Proteins of human knee synovium from non-osteoarthritic surgical patients [1-408 of 7754]

Synovial membrane was collected from several sites in the knee, such as the suprapatellar pouch and intercondylar region, in people having surgery for non-degenerative orthopaedic conditions. Synovium lines the joint capsule and makes synovial fluid. It is a thin layer of fibroblast-like and macrophage-like cells over vascular connective tissue, and these samples serve as the healthy comparison for osteoarthritic synovium.

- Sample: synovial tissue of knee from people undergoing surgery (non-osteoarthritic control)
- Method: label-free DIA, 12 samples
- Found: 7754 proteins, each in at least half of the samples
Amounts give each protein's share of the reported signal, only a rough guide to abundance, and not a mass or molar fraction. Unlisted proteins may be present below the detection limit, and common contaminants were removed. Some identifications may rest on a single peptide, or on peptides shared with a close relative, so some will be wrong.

gene	protein_name	share (%)	detected_in
IGKC	Immunoglobulin kappa constant	4.5	12/12
HBA1	Hemoglobin subunit alpha	3.6	12/12
H2BC26	Histone H2B type 3-B	1.9	12/12
H2BK1	Histone H2B type 2-K1	1.7	12/12
ALB	Albumin	1.1	12/12
ANXA5	Annexin A5	1.1	12/12
H1-4	Histone H1.4	0.85	12/12
LUM	Lumican	0.84	12/12
H2AC21	Histone H2A type 2-B	0.81	12/12
PPIA	Peptidyl-prolyl cis-trans isomerase A	0.75	12/12
H2BC12/H2BC12L/H2BC4	Histone H2B type 1-K	0.67	12/12
GSN	Gelsolin	0.67	12/12
TF	Serotransferrin	0.62	12/12
ANXA2	Annexin A2	0.62	12/12
IGLC7	Immunoglobulin lambda constant 7	0.58	12/12
H3-3A	Histone H3.3	0.57	12/12
SERPINC1	Antithrombin-III	0.49	12/12
ASPN	Asporin	0.47	12/12
VIM	Vimentin	0.47	12/12
CA1	Carbonic anhydrase 1	0.46	12/12
PRELP	Prolargin	0.46	12/12
HBB	Hemoglobin subunit beta	0.45	12/12
TXN	Thioredoxin	0.44	12/12
OGN	Mimecan	0.43	12/12
COL14A1	Collagen alpha-1(XIV) chain	0.4	12/12
COL6A1	Collagen alpha-1(VI) chain	0.4	12/12
S100A10	Protein S100-A10	0.34	12/12
RBP4	Retinol-binding protein 4	0.33	12/12
RPS27A	Ubiquitin-ribosomal protein eS31 fusion protein	0.33	12/12
APOC1	Apolipoprotein C-I	0.32	12/12
COL6A2	Collagen alpha-2(VI) chain	0.31	12/12
S100A6	Protein S100-A6	0.31	12/12
LMNA	Prelamin-A/C	0.29	12/12
ANXA1	Annexin A1	0.29	12/12
PRDX1	Peroxiredoxin-1	0.29	12/12
GSTP1	Glutathione S-transferase P	0.28	12/12
PLP2	Proteolipid protein 2	0.28	12/12
IGHA1	Immunoglobulin heavy constant alpha 1	0.28	12/12
S100A4	Protein S100-A4	0.27	12/12
SERPINA1	Alpha-1-antitrypsin	0.27	12/12
ACTB	Actin, cytoplasmic 1	0.24	12/12
CRIP1	Cysteine-rich protein 1	0.24	12/12
HPX	Hemopexin	0.24	12/12
COL6A3	Collagen alpha-3(VI) chain	0.24	12/12
H2AX	Histone H2AX	0.23	12/12
TUBB4B	Tubulin beta-4B chain	0.23	12/12
H4C1	Histone H4	0.23	12/12
AKR1E2	1,5-anhydro-D-fructose reductase	0.22	12/12
CPA3	Mast cell carboxypeptidase A	0.21	12/12
APOA1	Apolipoprotein A-I	0.21	12/12
GAPDH	Glyceraldehyde-3-phosphate dehydrogenase	0.2	12/12
IGKV3D-20	Immunoglobulin kappa variable 3D-20	0.2	12/12
B2M	Beta-2-microglobulin	0.2	12/12
SP3	Transcription factor Sp3	0.19	10/12
CTSD	Cathepsin D	0.18	12/12
MT-ATP6	ATP synthase F(0) complex subunit a	0.17	12/12
CTSG	Cathepsin G	0.17	12/12
CAT	Catalase	0.17	12/12
TKTL2	Transketolase-like protein 2	0.17	12/12
FHL1	Four and a half LIM domains protein 1	0.17	12/12
MFAP4	Microfibril-associated glycoprotein 4	0.16	12/12
TPSB2/TPSAB1	Tryptase beta-2	0.16	11/12
ARL6IP5	PRA1 family protein 3	0.16	12/12
IGHV3-7	Immunoglobulin heavy variable 3-7	0.16	12/12
MYL6	Myosin light polypeptide 6	0.16	12/12
CAV1	Caveolin-1	0.16	12/12
TGFBI	Transforming growth factor-beta-induced protein ig-h3	0.16	12/12
ACTG2	Actin, gamma-enteric smooth muscle	0.15	12/12
LDHA	L-lactate dehydrogenase A chain	0.15	12/12
CYCS	Cytochrome c	0.15	12/12
CD9	CD9 antigen	0.15	12/12
HBD	Hemoglobin subunit delta	0.15	12/12
C1QC	Complement C1q subcomponent subunit C	0.14	12/12
MYOC	Myocilin	0.14	12/12
EEF1A2	Elongation factor 1-alpha 2	0.14	12/12
HP	Haptoglobin	0.14	12/12
RPL27A	Large ribosomal subunit protein uL15	0.14	12/12
DCN	Decorin	0.14	12/12
AOC3	Amine oxidase [copper-containing] 3	0.14	12/12
RPL35	Large ribosomal subunit protein uL29	0.14	12/12
TUBB	Tubulin beta chain	0.13	12/12
IGHG4	Immunoglobulin heavy constant gamma 4	0.13	12/12
CAVIN1	Caveolae-associated protein 1	0.13	12/12
FMOD	Fibromodulin	0.13	12/12
TPI1	Triosephosphate isomerase	0.13	12/12
YWHAB	14-3-3 protein beta/alpha	0.13	12/12
ATP5F1A	ATP synthase F(1) complex subunit alpha, mitochondrial	0.13	12/12
CA2	Carbonic anhydrase 2	0.13	12/12
TNXB	Tenascin-X	0.13	12/12
MYO3B	Myosin-IIIb	0.12	12/12
PPIB	Peptidyl-prolyl cis-trans isomerase B	0.12	12/12
SUMO1	Small ubiquitin-related modifier 1	0.12	12/12
APCS	Serum amyloid P-component	0.12	12/12
LGALS3	Galectin-3	0.12	12/12
RPL27	Large ribosomal subunit protein eL27	0.12	12/12
ALOX5AP	Arachidonate 5-lipoxygenase-activating protein	0.12	12/12
TUBA8	Tubulin alpha-8 chain	0.11	12/12
PEBP1	Phosphatidylethanolamine-binding protein 1	0.11	12/12
RPS16	Small ribosomal subunit protein uS9	0.11	12/12
FABP4	Fatty acid-binding protein, adipocyte	0.11	12/12
BGN	Biglycan	0.11	12/12
RPS25	Small ribosomal subunit protein eS25	0.11	12/12
PLIN1	Perilipin-1	0.11	12/12
SLC25A5	ADP/ATP translocase 2	0.11	12/12
TAGLN	Transgelin	0.11	12/12
THBS4	Thrombospondin-4	0.11	12/12
RSRC2	Arginine/serine-rich coiled-coil protein 2	0.11	11/12
LAMP1	Lysosome-associated membrane glycoprotein 1	0.11	12/12
MFAP5	Microfibrillar-associated protein 5	0.11	12/12
H1-0	Histone H1.0	0.1	12/12
ADH1B	All-trans-retinol dehydrogenase [NAD(+)] ADH1B	0.1	12/12
DPYSL2	Dihydropyrimidinase-related protein 2	0.1	12/12
RPS9	Small ribosomal subunit protein uS4	0.1	12/12
ENO1	Alpha-enolase	0.1	12/12
COMP	Cartilage oligomeric matrix protein	0.1	12/12
CD47	Leukocyte surface antigen CD47	0.1	12/12
MDH1	Malate dehydrogenase, cytoplasmic	0.099	12/12
DAD1	Dolichyl-diphosphooligosaccharide--protein glycosyltransferase subunit DAD1	0.097	12/12
HSPA1A/HSPA1B	Heat shock 70 kDa protein 1A	0.097	12/12
TUBA1C	Tubulin alpha-1C chain	0.097	12/12
LYZ	Lysozyme C	0.096	12/12
ANXA6	Annexin A6	0.096	12/12
IGHG3	Immunoglobulin heavy constant gamma 3	0.096	12/12
GPD1	Glycerol-3-phosphate dehydrogenase [NAD(+)], cytoplasmic	0.095	12/12
IER3IP1	Immediate early response 3-interacting protein 1	0.095	12/12
FN1	Fibronectin	0.095	12/12
LGALS1	Galectin-1	0.094	12/12
EHD2	EH domain-containing protein 2	0.094	12/12
AQP1	Aquaporin-1	0.093	12/12
IGHG2	Immunoglobulin heavy constant gamma 2	0.093	12/12
TNNI1	Troponin I, slow skeletal muscle	0.092	8/12
TRIM23	E3 ubiquitin-protein ligase TRIM23	0.091	12/12
MYL12B/MYL12A	Myosin regulatory light chain 12B	0.091	12/12
RPL6	Large ribosomal subunit protein eL6	0.091	12/12
TPM2	Tropomyosin beta chain	0.091	12/12
CYB5R3	NADH-cytochrome b5 reductase 3	0.089	12/12
TPM3	Tropomyosin alpha-3 chain	0.089	12/12
H2AZ1/H2AZ2	Histone H2A.Z	0.088	12/12
IGLC3	Immunoglobulin lambda constant 3	0.087	12/12
MYH9	Myosin-9	0.087	12/12
CRIP2	Cysteine-rich protein 2	0.086	12/12
ATP5PO	ATP synthase peripheral stalk subunit OSCP, mitochondrial	0.086	12/12
ARF4	ADP-ribosylation factor 4	0.086	12/12
ARPC1B	Actin-related protein 2/3 complex subunit 1B	0.086	12/12
ANXA4	Annexin A4	0.086	12/12
CAPZA2	F-actin-capping protein subunit alpha-2	0.085	12/12
ARPC4	Actin-related protein 2/3 complex subunit 4	0.085	12/12
TPPP3	Tubulin polymerization-promoting protein family member 3	0.085	12/12
SEC61B	Protein transport protein Sec61 subunit beta	0.085	12/12
JCHAIN	Immunoglobulin J chain	0.085	12/12
UBE2I	SUMO-conjugating enzyme UBC9	0.085	12/12
RPL19	Large ribosomal subunit protein eL19	0.084	12/12
PDIA3	Protein disulfide-isomerase A3	0.083	12/12
ORM1	Alpha-1-acid glycoprotein 1	0.083	12/12
IGKV4-1	Immunoglobulin kappa variable 4-1	0.082	12/12
PFN1	Profilin-1	0.082	12/12
A1BG	Alpha-1B-glycoprotein	0.082	12/12
IGLV2-8	Immunoglobulin lambda variable 2-8	0.082	12/12
IGHM	Immunoglobulin heavy constant mu	0.082	12/12
C3	Complement C3	0.081	12/12
FLNA	Filamin-A	0.081	12/12
PSME1	Proteasome activator complex subunit 1	0.08	12/12
C5	Complement C5	0.08	12/12
HARS1	Histidine--tRNA ligase, cytoplasmic	0.08	12/12
PRDX2	Peroxiredoxin-2	0.079	12/12
IGKJ1	Immunoglobulin kappa joining 1	0.079	12/12
ATP5F1B	ATP synthase F(1) complex subunit beta, mitochondrial	0.079	12/12
RPS18	Small ribosomal subunit protein uS13	0.079	12/12
TUBB6	Tubulin beta-6 chain	0.078	12/12
TAGLN2	Transgelin-2	0.078	12/12
TPM4	Tropomyosin alpha-4 chain	0.077	12/12
IGKV3-20	Immunoglobulin kappa variable 3-20	0.077	12/12
P0DOX4	Immunoglobulin epsilon heavy chain	0.077	12/12
LDHB	L-lactate dehydrogenase B chain	0.077	12/12
ARF5	ADP-ribosylation factor 5	0.076	12/12
NPM1	Nucleophosmin	0.076	12/12
A2M	Alpha-2-macroglobulin	0.075	12/12
GLUD1	Glutamate dehydrogenase 1, mitochondrial	0.075	12/12
HSPA8	Heat shock cognate 71 kDa protein	0.075	12/12
CLU	Clusterin	0.075	12/12
DPYSL3	Dihydropyrimidinase-related protein 3	0.074	12/12
NME2	Nucleoside diphosphate kinase B	0.073	12/12
CD44	CD44 antigen	0.073	12/12
FGG	Fibrinogen gamma chain	0.073	12/12
CSTB	Cystatin-B	0.073	12/12
ATP5F1E/ATP5F1EP2	ATP synthase F(1) complex subunit epsilon, mitochondrial	0.073	12/12
PMP2	Myelin P2 protein	0.072	12/12
YWHAZ	14-3-3 protein zeta/delta	0.072	12/12
TTR	Transthyretin	0.072	12/12
FBLN1	Fibulin-1	0.072	12/12
SLC25A3	Solute carrier family 25 member 3	0.071	12/12
S100A13	Protein S100-A13	0.071	12/12
RPS2	Small ribosomal subunit protein uS5	0.071	12/12
NCL	Nucleolin	0.07	12/12
HLA-DRA	HLA class II histocompatibility antigen, DR alpha chain	0.07	12/12
PKM	Pyruvate kinase PKM	0.07	12/12
TPP1	Tripeptidyl-peptidase 1	0.069	12/12
RPS4X	Small ribosomal subunit protein eS4, X isoform	0.069	12/12
AP2S1	AP-2 complex subunit sigma	0.069	12/12
RPL13	Large ribosomal subunit protein eL13	0.068	12/12
RAB11B	Ras-related protein Rab-11B	0.068	12/12
PLS3	Plastin-3	0.067	12/12
CLTC	Clathrin heavy chain 1	0.067	12/12
EPHX1	Epoxide hydrolase 1	0.067	12/12
HSP90B1	Endoplasmin	0.067	12/12
IGHV4-28	Immunoglobulin heavy variable 4-28	0.067	12/12
WDR1	WD repeat-containing protein 1	0.066	12/12
AHNAK	Neuroblast differentiation-associated protein AHNAK	0.066	12/12
MYL9	Myosin regulatory light polypeptide 9	0.066	12/12
CAVIN3	Caveolae-associated protein 3	0.066	12/12
CAPZA1	F-actin-capping protein subunit alpha-1	0.065	12/12
SERPINF1	Pigment epithelium-derived factor	0.065	12/12
LDHAL6B	L-lactate dehydrogenase A-like 6B	0.064	10/12
TUBA4A	Tubulin alpha-4A chain	0.064	12/12
EEF1G	Elongation factor 1-gamma	0.064	12/12
CALR	Calreticulin	0.064	12/12
ARHGDIA	Rho GDP-dissociation inhibitor 1	0.064	12/12
PGK1	Phosphoglycerate kinase 1	0.064	12/12
TUBB3	Tubulin beta-3 chain	0.064	12/12
YWHAG	14-3-3 protein gamma	0.063	12/12
PHB2	Prohibitin-2	0.063	12/12
SEC61G	Protein transport protein Sec61 subunit gamma	0.063	12/12
CD36	Platelet glycoprotein 4	0.062	12/12
RPL12	Large ribosomal subunit protein uL11	0.062	12/12
P4HB	Protein disulfide-isomerase	0.062	12/12
IGHV3-74	Immunoglobulin heavy variable 3-74	0.062	12/12
ACKR1	Atypical chemokine receptor 1	0.062	11/12
RPL21	Large ribosomal subunit protein eL21	0.062	12/12
MSN	Moesin	0.061	12/12
CMA1	Chymase	0.061	11/12
GPI	Glucose-6-phosphate isomerase	0.061	12/12
HSPA1L	Heat shock 70 kDa protein 1-like	0.061	12/12
RPL7	Large ribosomal subunit protein uL30	0.061	12/12
SOD2	Superoxide dismutase [Mn], mitochondrial	0.061	12/12
RAB1B	Ras-related protein Rab-1B	0.061	12/12
MDH2	Malate dehydrogenase, mitochondrial	0.06	12/12
MYH7	Myosin-7	0.06	10/12
RPS13	Small ribosomal subunit protein uS15	0.06	12/12
NDUFA4	Cytochrome c oxidase subunit NDUFA4	0.06	12/12
RPS14	Small ribosomal subunit protein uS11	0.06	12/12
RAP1A	Ras-related protein Rap-1A	0.06	12/12
RPL24	Large ribosomal subunit protein eL24	0.06	12/12
IGLV1-47	Immunoglobulin lambda variable 1-47	0.059	12/12
RPLP1	Large ribosomal subunit protein P1	0.059	12/12
PHB1	Prohibitin 1	0.058	12/12
RPS11	Small ribosomal subunit protein uS17	0.058	12/12
EFEMP1	EGF-containing fibulin-like extracellular matrix protein 1	0.058	12/12
FGB	Fibrinogen beta chain	0.058	12/12
HSPA5	Endoplasmic reticulum chaperone BiP	0.058	12/12
ATP5F1C	ATP synthase F(1) complex subunit gamma, mitochondrial	0.058	12/12
ERBB2	Receptor tyrosine-protein kinase erbB-2	0.057	7/12
TUBB2A	Tubulin beta-2A chain	0.057	12/12
YWHAE	14-3-3 protein epsilon	0.057	12/12
RPS28	Small ribosomal subunit protein eS28	0.057	12/12
HRG	Histidine-rich glycoprotein	0.057	12/12
IGKV3-7	Probable non-functional immunoglobulin kappa variable 3-7	0.057	12/12
PRDX3	Thioredoxin-dependent peroxide reductase, mitochondrial	0.057	12/12
IGKV3D-11/IGKV3-11	Immunoglobulin kappa variable 3D-11	0.057	12/12
VCL	Vinculin	0.057	12/12
SERPINH1	Serpin H1	0.057	12/12
TPM1	Tropomyosin alpha-1 chain	0.057	12/12
IGKV3D-15	Immunoglobulin kappa variable 3D-15	0.057	12/12
APOE	Apolipoprotein E	0.056	12/12
AKR1C3	Aldo-keto reductase family 1 member C3	0.056	12/12
BLVRB	Flavin reductase (NADPH)	0.056	12/12
NDUFAB1	Acyl carrier protein, mitochondrial	0.056	12/12
HLA-B	HLA class I histocompatibility antigen, B alpha chain	0.055	12/12
RPL10A	Large ribosomal subunit protein uL1	0.055	12/12
ARF1	ADP-ribosylation factor 1	0.055	12/12
SAMHD1	Deoxynucleoside triphosphate triphosphohydrolase SAMHD1	0.055	12/12
CYBRD1	Plasma membrane ascorbate-dependent reductase CYBRD1	0.055	12/12
RPS8	Small ribosomal subunit protein eS8	0.055	12/12
GC	Vitamin D-binding protein	0.054	12/12
SPTAN1	Spectrin alpha chain, non-erythrocytic 1	0.054	12/12
HSP90AA1	Heat shock protein HSP 90-alpha	0.054	12/12
PSMA4	Proteasome subunit alpha type-4	0.054	12/12
SERPINA6	Corticosteroid-binding globulin	0.053	12/12
IGHV6-1	Immunoglobulin heavy variable 6-1	0.053	12/12
THY1	Thy-1 membrane glycoprotein	0.053	12/12
RPS5	Small ribosomal subunit protein uS7	0.053	12/12
MMP3	Stromelysin-1	0.052	12/12
HLA-DRB1	HLA class II histocompatibility antigen, DRB1 beta chain	0.052	12/12
APOA4	Apolipoprotein A-IV	0.052	12/12
CSRP1	Cysteine and glycine-rich protein 1	0.052	12/12
C1QB	Complement C1q subcomponent subunit B	0.052	12/12
SOD3	Extracellular superoxide dismutase [Cu-Zn]	0.052	12/12
GNB4	Guanine nucleotide-binding protein subunit beta-4	0.052	12/12
CTNNA2	Catenin alpha-2	0.051	7/12
F13A1	Coagulation factor XIII A chain	0.051	12/12
NDUFB1	NADH dehydrogenase [ubiquinone] 1 beta subcomplex subunit 1	0.051	12/12
LXN	Latexin	0.051	12/12
SRSF3	Serine/arginine-rich splicing factor 3	0.051	12/12
TMEM167A	Protein kish-A	0.051	12/12
FBLN2	Fibulin-2	0.051	12/12
TUBB2B	Tubulin beta-2B chain	0.051	12/12
TNFSF13	Tumor necrosis factor ligand superfamily member 13	0.05	12/12
PLIN4	Perilipin-4	0.05	12/12
TNC	Tenascin	0.05	12/12
MYL3	Myosin light chain 3	0.05	7/12
C4A	Complement C4-A	0.05	12/12
ABI3BP	Target of Nesh-SH3	0.05	12/12
RAB5C	Ras-related protein Rab-5C	0.049	12/12
VDAC2	Non-selective voltage-gated ion channel VDAC2	0.049	12/12
UBE2D1/UBE2D4	Ubiquitin-conjugating enzyme E2 D1	0.049	12/12
IGKV1D-33/IGKV1-33	Immunoglobulin kappa variable 1D-33	0.049	12/12
UBE2L3	Ubiquitin-conjugating enzyme E2 L3	0.049	12/12
ACTN4	Alpha-actinin-4	0.049	12/12
MYH11	Myosin-11	0.049	12/12
CFL1	Cofilin-1	0.049	12/12
MYO1C	Unconventional myosin-Ic	0.049	12/12
FAM168B	Myelin-associated neurite-outgrowth inhibitor	0.049	9/12
ALDOA	Fructose-bisphosphate aldolase A	0.048	12/12
TSPO	Translocator protein	0.048	12/12
RPL17	Large ribosomal subunit protein uL22	0.048	12/12
ATP5MG	ATP synthase F(0) complex subunit g, mitochondrial	0.048	12/12
RPS3	Small ribosomal subunit protein uS3	0.048	12/12
YWHAQ	14-3-3 protein theta	0.048	12/12
ACSL1	Long-chain-fatty-acid--CoA ligase 1	0.048	12/12
RPL31	Large ribosomal subunit protein eL31	0.048	12/12
TMED10	Transmembrane emp24 domain-containing protein 10	0.048	12/12
ATP5MJ	ATP synthase F(0) complex subunit j, mitochondrial	0.048	12/12
CD59	CD59 glycoprotein	0.047	12/12
RPS15A	Small ribosomal subunit protein uS8	0.047	12/12
RAN	GTP-binding nuclear protein Ran	0.047	12/12
KNG1	Kininogen-1	0.047	12/12
AK1	Adenylate kinase isoenzyme 1	0.047	12/12
COX7A2	Cytochrome c oxidase subunit 7A2, mitochondrial	0.047	12/12
PRDX5	Peroxiredoxin-5, mitochondrial	0.047	12/12
EMP3	Epithelial membrane protein 3	0.047	12/12
JADE2	E3 ubiquitin-protein ligase Jade-2	0.046	10/12
PLEC	Plectin	0.046	12/12
IGLV7-46	Immunoglobulin lambda variable 7-46	0.046	12/12
IGHV2-70D	Immunoglobulin heavy variable 2-70D	0.046	12/12
LMNB2	Lamin-B2	0.046	12/12
ANP32B	Acidic leucine-rich nuclear phosphoprotein 32 family member B	0.046	12/12
SDHB	Succinate dehydrogenase [ubiquinone] iron-sulfur subunit, mitochondrial	0.046	12/12
GNAS	Guanine nucleotide-binding protein G(s) subunit alpha isoforms XLas	0.046	12/12
RPS27L	Ribosomal protein eS27-like	0.046	12/12
HNRNPC	Heterogeneous nuclear ribonucleoproteins C1/C2	0.046	12/12
TNNT1	Troponin T, slow skeletal muscle	0.046	9/12
AHSG	Alpha-2-HS-glycoprotein	0.046	12/12
YWHAH	14-3-3 protein eta	0.045	12/12
HADH	Hydroxyacyl-coenzyme A dehydrogenase, mitochondrial	0.045	12/12
UBA1	Ubiquitin-like modifier-activating enzyme 1	0.045	12/12
ACTN1	Alpha-actinin-1	0.045	12/12
TPT1	Translationally-controlled tumor protein	0.045	12/12
RTN3	Reticulon-3	0.045	12/12
SPCS3	Signal peptidase complex subunit 3	0.045	12/12
RPS12	Small ribosomal subunit protein eS12	0.045	12/12
NME1	Nucleoside diphosphate kinase A	0.045	12/12
APOA2	Apolipoprotein A-II	0.045	12/12
RPL14	Large ribosomal subunit protein eL14	0.044	12/12
LITAF	Lipopolysaccharide-induced tumor necrosis factor-alpha factor	0.044	11/12
ATXN7L3B	Ataxin-7-like protein 3B	0.044	12/12
ADH5	Alcohol dehydrogenase class-3	0.044	12/12
RTN4	Reticulon-4	0.044	12/12
VTN	Vitronectin	0.044	12/12
SLC25A6	ADP/ATP translocase 3	0.044	12/12
IGKV1-17	Immunoglobulin kappa variable 1-17	0.044	12/12
HMGB1	High mobility group protein B1	0.044	12/12
RPL4	Large ribosomal subunit protein uL4	0.044	12/12
ARPC5	Actin-related protein 2/3 complex subunit 5	0.044	12/12
IQGAP1	Ras GTPase-activating-like protein IQGAP1	0.044	12/12
MACROH2A1	Core histone macro-H2A.1	0.044	12/12
EEF2	Elongation factor 2	0.043	12/12
ANP32A	Acidic leucine-rich nuclear phosphoprotein 32 family member A	0.043	12/12
EIF5A	Eukaryotic translation initiation factor 5A-1	0.043	12/12
DDX39B	Spliceosome RNA helicase DDX39B	0.043	12/12
COTL1	Coactosin-like protein	0.043	12/12
CAP1	Adenylyl cyclase-associated protein 1	0.043	12/12
TLN1	Talin-1	0.043	12/12
TMED9	Transmembrane emp24 domain-containing protein 9	0.043	12/12
ALDH2	Aldehyde dehydrogenase, mitochondrial	0.043	12/12
IGLV1-36	Immunoglobulin lambda variable 1-36	0.043	8/12
RPL35A	Large ribosomal subunit protein eL33	0.043	12/12
GPX3	Glutathione peroxidase 3	0.043	12/12
RAB7A	Ras-related protein Rab-7a	0.042	12/12
RPL7A	Large ribosomal subunit protein eL8	0.042	12/12
IGKV1-39/IGKV1D-39	Immunoglobulin kappa variable 1-39	0.042	12/12
PTBP1	Polypyrimidine tract-binding protein 1	0.042	12/12
DES	Desmin	0.041	12/12
RPS26	Small ribosomal subunit protein eS26	0.041	12/12
S100A11	Protein S100-A11	0.041	12/12
PSMA6	Proteasome subunit alpha type-6	0.041	12/12
PRDX6	Peroxiredoxin-6	0.041	12/12
CD34	Hematopoietic progenitor cell antigen CD34	0.041	12/12
RPL3	Large ribosomal subunit protein uL3	0.041	12/12
CAMK2D	Calcium/calmodulin-dependent protein kinase type II subunit delta	0.041	12/12
SPTBN1	Spectrin beta chain, non-erythrocytic 1	0.041	12/12
UQCRC2	Cytochrome b-c1 complex subunit 2, mitochondrial	0.041	12/12
RPL28	Large ribosomal subunit protein eL28	0.04	12/12
ARL8B	ADP-ribosylation factor-like protein 8B	0.04	12/12
DSTN	Destrin	0.04	12/12
GLIPR2	Golgi-associated plant pathogenesis-related protein 1	0.04	12/12
RPS10	Small ribosomal subunit protein eS10	0.04	12/12
VAT1	Synaptic vesicle membrane protein VAT-1 homolog	0.04	12/12
ALDH9A1	4-trimethylaminobutyraldehyde dehydrogenase	0.04	12/12
PEF1	Peflin	0.04	12/12
IGHV3-49	Immunoglobulin heavy variable 3-49	0.04	12/12
ERH	Enhancer of rudimentary homolog	0.04	12/12
C9	Complement component C9	0.04	12/12
SERPINA3	Alpha-1-antichymotrypsin	0.04	12/12
EIF4A1	Eukaryotic initiation factor 4A-I	0.04	12/12
TUBA1A	Tubulin alpha-1A chain	0.039	12/12
SNX2	Sorting nexin-2	0.039	12/12
RPL30	Large ribosomal subunit protein eL30	0.039	12/12
CKAP4	Cytoskeleton-associated protein 4	0.039	12/12
CBR3	Carbonyl reductase [NADPH] 3	0.039	12/12

Abundant proteins include connective tissue proteins: type VI and XIV collagens, lumican, asporin, mimecan, vimentin, annexins and S100 proteins. Plasma proteins such as immunoglobulins, haemoglobin, albumin and transferrin are prominent, as expected for a tissue rich in blood vessels and bathed in synovial fluid. Muscle proteins such as myoglobin, creatine kinase M-type, skeletal muscle actin and heart fatty acid-binding protein rank above most of the collagens, so these samples carry substantial adjacent skeletal muscle and are less pure synovium than the name suggests.